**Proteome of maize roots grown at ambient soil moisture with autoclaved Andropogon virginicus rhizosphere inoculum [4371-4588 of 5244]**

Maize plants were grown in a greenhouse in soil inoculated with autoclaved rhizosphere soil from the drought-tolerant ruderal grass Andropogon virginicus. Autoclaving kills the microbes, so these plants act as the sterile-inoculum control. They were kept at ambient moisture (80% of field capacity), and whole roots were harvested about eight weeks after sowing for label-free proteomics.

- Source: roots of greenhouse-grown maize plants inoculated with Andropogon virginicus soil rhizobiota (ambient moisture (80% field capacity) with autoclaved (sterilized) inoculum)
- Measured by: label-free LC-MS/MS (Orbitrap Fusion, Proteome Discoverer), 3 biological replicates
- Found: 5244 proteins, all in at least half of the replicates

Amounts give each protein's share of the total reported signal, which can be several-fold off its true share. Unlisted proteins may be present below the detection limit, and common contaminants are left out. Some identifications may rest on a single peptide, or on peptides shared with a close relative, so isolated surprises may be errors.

ZEAMMB73_Zm00001d037546 (Uncharacterized protein): 4.5 ppm; ZEAMMB73_Zm00001d011471 (ADP,ATP carrier protein): 4.5 ppm; LOC100280779 (Aldehyde dehydrogenase): 4.5 ppm; LOC103646146 (Elongation factor G, chloroplastic): 4.5 ppm; Os05g0419100_1 (submitted name: PHD finger protein ALFIN-LIKE 5): 4.4 ppm; LOC100285866 (submitted name: Zinc-binding protein): 4.4 ppm; ZEAMMB73_Zm00001d024159 (submitted name: Bifunctional dethiobiotin synthetase/78-diamino-pelargonic acid aminotransferase mitochondrial): 4.4 ppm; LOC100193840 (submitted name: Protein IRX15-LIKE): 4.4 ppm; LOC542127 (UDP-glucose 4-epimerase): 4.4 ppm; CYP93A1_3 (submitted name: 3,9-dihydroxypterocarpan 6A-monooxygenase): 4.4 ppm.
ZEAMMB73_Zm00001d045484 (Endo-1,3(4)-beta-glucanase): 4.4 ppm; MVD2_0 (Diphosphomevalonate decarboxylase): 4.4 ppm; ZEAMMB73_Zm00001d002791 (Mannosyltransferase): 4.4 ppm; LOC100284952 (submitted name: Calcineurin B-like protein 9): 4.4 ppm; LOC100276046 (AB hydrolase-1 domain-containing protein): 4.4 ppm; GLT2_0 (Glycosyltransferase): 4.4 ppm; A0A317Y1U5 (submitted name: Protein STRUBBELIG-RECEPTOR FAMILY 6): 4.4 ppm; ZEAMMB73_Zm00001d044953 (Glabrous enhancer-binding protein-like DBD domain-containing protein): 4.3 ppm; ZEAMMB73_Zm00001d040191 (submitted name: Zinc ion binding): 4.3 ppm; PAP22_0 (Purple acid phosphatase): 4.3 ppm.
Os11g0629400 (submitted name: Protein SPIRAL1-like 2): 4.3 ppm; B6SK16 (submitted name: Glutathione S-transferase GSTU6): 4.3 ppm; B7ZZX7 ((+)-neomenthol dehydrogenase): 4.3 ppm; ZEAMMB73_Zm00001d046020 (submitted name: Putative VHS/GAT domain containing family protein): 4.3 ppm; B6T134 (ATP synthase subunit e, mitochondrial): 4.3 ppm; ZEAMMB73_Zm00001d018415 (Proliferating cell nuclear antigen): 4.3 ppm; ZEAMMB73_Zm00001d035052 (Uncharacterized protein): 4.3 ppm; C0P9H2 (Leuk-A4-hydro_C domain-containing protein): 4.3 ppm; LOC100286246 (submitted name: Stress-inducible membrane pore protein): 4.3 ppm; TUBB3_2 (submitted name: Tubulin beta-3 chain): 4.3 ppm.
B4FUE7 (S-adenosylmethionine synthase): 4.3 ppm; ZEAMMB73_Zm00001d021753 (submitted name: Equilibrative nucleotide transporter 2): 4.3 ppm; SAMT_2 (submitted name: Salicylate carboxymethyltransferase): 4.3 ppm; B6T8Z7 (submitted name: Cytidine/deoxycytidylate deaminase family protein): 4.3 ppm; ZEAMMB73_Zm00001d033633 (submitted name: Haloacid dehalogenase-like hydrolase (HAD) superfamily protein): 4.2 ppm; Zm00014a_032029 (submitted name: Putative dihydroflavonol 4-reductase): 4.2 ppm; ZEAMMB73_Zm00001d045430 (ATP-dependent Clp protease proteolytic subunit): 4.2 ppm; LOC100384036 (submitted name: 3-dehydrosphinganine reductase TSC10B): 4.2 ppm; B8A0I8 (Coatomer subunit epsilon-1): 4.2 ppm; B6SUQ1 (Protein YIP): 4.2 ppm.
ZEAMMB73_Zm00001d019599 (submitted name: Thioesterase family protein): 4.2 ppm; TUBB2_4 (Tubulin beta chain): 4.2 ppm; ZEAMMB73_Zm00001d034064 (submitted name: PTD008 protein): 4.2 ppm; LOC100286195 (submitted name: Oxidoreductase): 4.2 ppm; B6TTI7 (submitted name: 26S proteasome non-ATPase regulatory subunit 8): 4.2 ppm; ZEAMMB73_Zm00001d032168 (Uncharacterized protein): 4.2 ppm; LOC100281032 (Peroxidase): 4.2 ppm; C0PCA6 (Target of rapamycin complex subunit LST8): 4.2 ppm; LOC100283830 (submitted name: p-loop containing nucleoside triphosphate hydrolase superfamily protein): 4.2 ppm; efp_1 (submitted name: Elongation factor P): 4.2 ppm.
UXS4_0 (submitted name: UDP-glucuronic acid decarboxylase 4): 4.2 ppm; At5g59540 (submitted name: 1-aminocyclopropane-1-carboxylate oxidase 12): 4.2 ppm; A0A317YA64 (submitted name: 2-methyl-6-phytyl-1,4-hydroquinone methyltransferase 2, chloroplastic): 4.2 ppm; Zm00014a_016005 (Uncharacterized protein): 4.2 ppm; LOC100283010 (Coatomer subunit delta): 4.2 ppm; AGD12_2 (submitted name: ADP-ribosylation factor GTPase-activating protein AGD12): 4.1 ppm; LOC100273735 (Glucose-6-phosphate 1-epimerase): 4.1 ppm; LOC100193792 (RNA ligase/cyclic nucleotide phosphodiesterase family protein): 4.1 ppm; rpp2a-4 (submitted name: Acidic ribosomal protein P2a-4): 4.1 ppm; ZEAMMB73_Zm00001d012033 (submitted name: Stearoyl-acyl-carrier-protein desaturase2): 4.1 ppm.
Os04g0499300_0 (submitted name: Eukaryotic translation initiation factor isoform 4G-1): 4.1 ppm; LOC100502219 (submitted name: Double Clp-N motif-containing P-loop nucleoside triphosphate hydrolase superfamily protein): 4.1 ppm; LOC103647958 (submitted name: Dentin sialophosphoprotein-related): 4.1 ppm; Zm00014a_015704 (submitted name: CLIP-associated protein): 4.1 ppm; ZEAMMB73_Zm00001d007978 (submitted name: Chromatin complex subunit A101): 4.1 ppm; B6TSJ6 (NADH dehydrogenase [ubiquinone] 1 alpha subcomplex subunit 1): 4.1 ppm; B6TJ89 (submitted name: Cp protein): 4.1 ppm; LOC103630265 (CASP-like protein): 4.1 ppm; ZEAMMB73_Zm00001d014779 (submitted name: Putative membrane lipoprotein): 4.1 ppm; LOC100283814 (Defective in cullin neddylation protein): 4.1 ppm.
B4FJX3 (Uncharacterized protein): 4.1 ppm; LOC100194405 (submitted name: Ubiquitin-conjugating enzyme E2 4): 4.1 ppm; PUB43_2 (RING-type E3 ubiquitin transferase): 4.1 ppm; PXM16_1 (submitted name: Insulin-degrading enzyme-like 1, peroxisomal): 4.1 ppm; LOC100280304 (Beta-ketoacyl-[acyl-carrier-protein] synthase I): 4.1 ppm; ZEAMMB73_Zm00001d053684 (Citrate synthase): 4.1 ppm; ZEAMMB73_Zm00001d004466 (submitted name: Protein transport protein Sec24-like): 4.1 ppm; LOC100193418 (RRM domain-containing protein): 4.1 ppm; B6T9D2 (submitted name: Repressor protein): 4.1 ppm; LOC100276559 (submitted name: Translation elongation factor EF1B/ribosomal protein S6 family protein): 4.1 ppm.
B6TPP8 (submitted name: Catalytic/ hydrolase): 4.1 ppm; LOC100279880 (submitted name: Alpha/beta-Hydrolases superfamily protein): 4.1 ppm; LOC100191861 (Major facilitator superfamily domain-containing protein 5): 4.1 ppm; A0A317YE23 (Endoplasmic reticulum transmembrane protein): 4 ppm; LOC100274056 (Obg-like ATPase 1): 4 ppm; ZEAMMB73_Zm00001d022584 (submitted name: Transducin family protein / WD-40 repeat family protein): 4 ppm; LOC100280717 (submitted name: Tetratricopeptide repeat (TPR)-like superfamily protein): 4 ppm; LOC542104 (submitted name: Putative inactive receptor kinase): 4 ppm; B4FQS1 (submitted name: 4,5-DOPA dioxygenase extradiol): 4 ppm; CNR10 (submitted name: Cell number regulator 10): 4 ppm.
RNP1_14 (submitted name: Heterogeneous nuclear ribonucleoprotein 1): 4 ppm; LOC100281039 (submitted name: Rho guanine nucleotide exchange factor): 4 ppm; LOC100284928 (submitted name: Charged multivesicular body protein 5): 4 ppm; ZEAMMB73_Zm00001d017801 (submitted name: Formate dehydrogenase chloroplastic/mitochondrial): 4 ppm; A0A3L6G7S1 (submitted name: Uncharacterized protein): 4 ppm; A0A3L6EJJ0 (submitted name: Pentatricopeptide repeat-containing protein): 4 ppm; B4FXI3 (Dimer_Tnp_hAT domain-containing protein): 4 ppm; LOC103654298 (submitted name: Vacuolar protein sorting-associated protein 32 homolog 1): 4 ppm; ZEAMMB73_Zm00001d016860 (submitted name: Glutathione S-transferase Z1): 4 ppm; LOC100278288 (Transmembrane protein): 4 ppm.
LOC100191530 (submitted name: Ras-related protein RHN1): 4 ppm; B6UCZ2 (submitted name: Grx_S16-glutaredoxin subgroup II): 4 ppm; LOC103629287 (submitted name: Ras-related protein RABD1): 4 ppm; PP2C23 (Protein-serine/threonine phosphatase): 4 ppm; LOC100284785 (submitted name: Serine carboxypeptidase 1): 3.9 ppm; LOC100283230 (submitted name: Ras-related protein RABA4a): 3.9 ppm; LOC100274741 (DUF7733 domain-containing protein): 3.9 ppm; RCOM_1506700_0 (submitted name: Putative aspartyl aminopeptidase): 3.9 ppm; Os05g0567100_5 (submitted name: Aspartic proteinase oryzasin-1): 3.9 ppm; B6SWC4 (submitted name: AMP-binding protein): 3.9 ppm.
PYL8_1 (submitted name: Abscisic acid receptor PYL8): 3.9 ppm; Zm00014a_025032 (Protein TRIGALACTOSYLDIACYLGLYCEROL 5, chloroplastic): 3.9 ppm; PRMT5_3 (submitted name: Protein arginine N-methyltransferase 5): 3.9 ppm; AO2 (Indole-3-acetaldehyde oxidase): 3.9 ppm; LOC100282486 (submitted name: Mitosis protein dim1): 3.9 ppm; BRR2A_2 (submitted name: DExH-box ATP-dependent RNA helicase DExH12): 3.9 ppm; ZEAMMB73_Zm00001d037122 (submitted name: Putative DUF1296 domain containing family protein): 3.9 ppm; LOC100274355 (submitted name: IAA-amino acid hydrolase ILR1): 3.9 ppm; LOC100272932 (Germin-like protein): 3.9 ppm; LOC100274511 (submitted name: ATP-dependent Clp protease ATP-binding subunit CLPT1 chloroplastic): 3.9 ppm.
B6UA53 (submitted name: Serine/threonine-protein kinase SAPK4): 3.9 ppm; ABH1_1 (submitted name: Nuclear cap-binding protein subunit 1): 3.9 ppm; P28522 (Ribosome-inactivating protein): 3.9 ppm; B6UDR1 (Peptidyl-prolyl cis-trans isomerase): 3.9 ppm; B6TBA9 (submitted name: Protein UNQ2508/PRO5996): 3.9 ppm; LOC103637608 (Carboxypeptidase): 3.9 ppm; ZEAMMB73_Zm00001d044600 (submitted name: RNA binding (RRM/RBD/RNP motifs) family protein): 3.9 ppm; ZEAMMB73_Zm00001d036057 (submitted name: Thioredoxin superfamily protein): 3.9 ppm; B6TF77 (NADH dehydrogenase [ubiquinone] 1 beta subcomplex subunit 8, mitochondrial): 3.8 ppm; LOC100273790 (submitted name: ER lumen protein retaining receptor family protein): 3.8 ppm.
RhGT1_1 (Glycosyltransferase): 3.8 ppm; ZEAMMB73_Zm00001d025044 (submitted name: Vacuolar protein sorting-associated protein 54 chloroplastic): 3.8 ppm; CID10_2 (submitted name: Polyadenylate-binding protein-interacting protein 10): 3.8 ppm; LOC100285450 (Dirigent protein): 3.8 ppm; B6TME1 (submitted name: Epoxide hydrolase 2): 3.8 ppm; 4CL5 (submitted name: Putative 4-coumarate--CoA ligase 5): 3.8 ppm; ZEAMMB73_Zm00001d002046 (submitted name: Alpha-N-acetylglucosaminidase): 3.8 ppm; LOC542374 (Malate dehydrogenase (NADP(+))): 3.8 ppm; B6TCS3 (submitted name: Anthranilate N-benzoyltransferase protein 1): 3.8 ppm; ZEAMMB73_Zm00001d007904 (Ubiquitinyl hydrolase 1): 3.8 ppm.
ZEAMMB73_Zm00001d007945 (Urea amidohydrolase): 3.8 ppm; Lhcb4*1 (Chlorophyll a-b binding protein, chloroplastic): 3.8 ppm; Q6Y2W8 (submitted name: GCK-like kinase MIK): 3.8 ppm; ZEAMMB73_Zm00001d013336 (submitted name: Zinc finger BED domain-containing protein DAYSLEEPER): 3.8 ppm; LOC109941412 (submitted name: Receptor like protein kinase S.2): 3.8 ppm; srp31 (submitted name: ASF/SF2-like pre-mRNA splicing factor SRP31): 3.8 ppm; ZEAMMB73_Zm00001d025144 (submitted name: DnaJ protein ERDJ2A): 3.8 ppm; LOC103652717 (submitted name: Heat shock 70 kDa protein 3): 3.8 ppm; AR4 (submitted name: Aldose reductase): 3.7 ppm; chiI (Chitinase): 3.7 ppm.
LOC100284730 (Protein kinase domain-containing protein): 3.7 ppm; ZEAMMB73_Zm00001d032807 (submitted name: RNA-binding (RRM/RBD/RNP motifs) family protein): 3.7 ppm; LOC100286383 (submitted name: Receptor-like protein kinase RK20-1): 3.7 ppm; ZEAMMB73_Zm00001d045358 (submitted name: Nuclear speckle RNA-binding protein A): 3.7 ppm; ZEAMMB73_Zm00001d014159 (submitted name: Protein NETWORKED 1A): 3.7 ppm; LOC100193100 (SHSP domain-containing protein): 3.7 ppm; LOC100502251 (DUF4057 domain-containing protein): 3.7 ppm; LOC100283582 (submitted name: Ras-related protein RABA1d): 3.7 ppm; METTL13_3 (submitted name: Methyltransferase-like protein 13): 3.7 ppm; ZEAMMB73_Zm00001d052286 (Uncharacterized protein): 3.7 ppm.
ZEAMMB73_Zm00001d002042 (Peroxidase): 3.7 ppm; LOC100217063 (submitted name: Tetratricopeptide repeat (TPR)-like superfamily protein): 3.7 ppm; LOC100101537 (submitted name: Growth-regulating factor 9): 3.7 ppm; ZEAMMB73_Zm00001d011159 (submitted name: Ubiquitin-conjugating enzyme family protein): 3.7 ppm; LOC103634889 (submitted name: DExH-box ATP-dependent RNA helicase DExH10): 3.6 ppm; LOC100282384 (NADH dehydrogenase [ubiquinone] flavoprotein 1, mitochondrial): 3.6 ppm; B6TT21 (submitted name: DNA binding protein): 3.6 ppm; LOC100382469 (Glycosyltransferase): 3.6 ppm; LOC541931 (Histone deacetylase): 3.6 ppm; SURF1 (SURF1-like protein): 3.6 ppm.
PTRH2 (Aminoacyl-tRNA hydrolase): 3.6 ppm; B6T2U2 (submitted name: Fructokinase-2): 3.6 ppm; LOC100274563 (submitted name: Alpha-L-fucosidase 2): 3.6 ppm; B6T812 (submitted name: Non-green plastid inner envelope membrane protein): 3.6 ppm; SWA1 (submitted name: Protein SLOW WALKER 1): 3.6 ppm; B6SYI4 (Protein translocase subunit SecA): 3.6 ppm; LOC100280855 (Nuclear cap-binding protein subunit 2): 3.6 ppm; LOC107548102 (Peroxidase): 3.6 ppm; ZEAMMB73_Zm00001d020419 (Ubiquitin receptor RAD23): 3.6 ppm; A0A3L6EH40 (submitted name: Protein WVD2-like 5): 3.6 ppm.
ZEAMMB73_Zm00001d017937 (submitted name: S-adenosylmethionine carrier 1 chloroplastic/mitochondrial): 3.6 ppm; HMGS_2 (3-hydroxy-3-methylglutaryl coenzyme A synthase): 3.6 ppm; LOC103641995 (submitted name: Extensin-like protein): 3.6 ppm; ZEAMMB73_Zm00001d044393 (Serine/threonine-protein phosphatase 2A 55 kDa regulatory subunit B): 3.6 ppm; Os10g0415600 (submitted name: Acylamino-acid-releasing enzyme 1): 3.5 ppm; B6T0X3 (submitted name: DNA-directed RNA polymerases I, II, and III 7.3 kDa polypeptide): 3.5 ppm; LOC100274397 (submitted name: Ubiquitin-specific protease family C19-related protein): 3.5 ppm; LOC100384366 (submitted name: ATP-dependent zinc metalloprotease FTSH 4 mitochondrial): 3.5 ppm; Zm00014a_026704 (submitted name: Dynamin-related protein 1C): 3.5 ppm; C0P3M0 (Ketoreductase domain-containing protein): 3.5 ppm.
GS1-5 (Glutamine synthetase): 3.5 ppm; Zm00014a_002237 (Uncharacterized protein): 3.5 ppm; LOC103633617 (submitted name: Early nodulin-like protein 16): 3.5 ppm; LOC100274208 (Methionine aminopeptidase): 3.5 ppm; GEM_2 (submitted name: GLABRA2 expression modulator): 3.5 ppm; LOC100384526 (submitted name: Cytochrome c oxidase assembly protein ctaG): 3.5 ppm; LOC100381446 (submitted name: Acetamidase/Formamidase family protein): 3.5 ppm; B6SI51 (submitted name: SWIb domain-containing protein): 3.5 ppm; ZEAMMB73_Zm00001d007889 (submitted name: ATP binding protein): 3.5 ppm; LOC100273726 (submitted name: ARM repeat superfamily protein): 3.5 ppm.
pds5b-b_0 (submitted name: Sister chromatid cohesion protein PDS5 B-B): 3.5 ppm; QRT3 (submitted name: Polygalacturonase QRT3): 3.5 ppm; LOC100216781 (submitted name: RNA-binding (RRM/RBD/RNP motifs) family protein): 3.5 ppm; B6TZN5 (Uncharacterized protein): 3.5 ppm; LOC100283572 (Amidohydro-rel domain-containing protein): 3.5 ppm; LOC103627666 (submitted name: S-adenosyl-L-methionine-dependent methyltransferase superfamily protein): 3.4 ppm; ZEAMMB73_Zm00001d005974 (Carboxypeptidase): 3.4 ppm; ZEAMMB73_Zm00001d044364 (ZFYVE26-like TPR repeats domain-containing protein): 3.4 ppm; LOC100273382 (submitted name: Ras-related protein ARA-3): 3.4 ppm; EARLI1_4 (submitted name: Lipid transfer protein EARLI 1): 3.4 ppm.
B4FZI2 (ABC transporter domain-containing protein): 3.4 ppm; ZEAMMB73_Zm00001d014689 (submitted name: L-arabinokinase): 3.4 ppm; ZEAMMB73_Zm00001d048178 (submitted name: Polyol transporter protein 4): 3.4 ppm; LOC103648642 (GrpE protein homolog): 3.4 ppm; ZEAMMB73_Zm00001d013642 (submitted name: Putative signal peptidase complex subunit 1): 3.4 ppm; ZEAMMB73_Zm00001d011920 (submitted name: WD repeat-containing protein domain phosphoinositide-interacting protein 3): 3.4 ppm; LOC100193300 (submitted name: Ferredoxin/thioredoxin reductase subunit A (Variable subunit) 2): 3.4 ppm; LOC103648258 (Eukaryotic translation initiation factor 3 subunit I): 3.4 ppm.